## PA2821 (Probable glutathione S-transferase) in Pseudomonas aeruginosa

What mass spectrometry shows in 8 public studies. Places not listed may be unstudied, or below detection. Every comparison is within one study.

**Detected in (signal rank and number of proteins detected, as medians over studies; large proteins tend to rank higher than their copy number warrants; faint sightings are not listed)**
  cultured cells — no. 1500 of 3300 (7 studies, 1100 to 2100)
  cultured cells (Pseudomonas aeruginosa with Pseudomonas phage phiKZ) — no. 2200 of 3300 (1 study)

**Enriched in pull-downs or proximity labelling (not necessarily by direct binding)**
  probe-labelled, biotin-enriched proteins from Pseudomonas aeruginosa PAO1 cells | heme probe IW02 vs DMSO | 2× (n=4)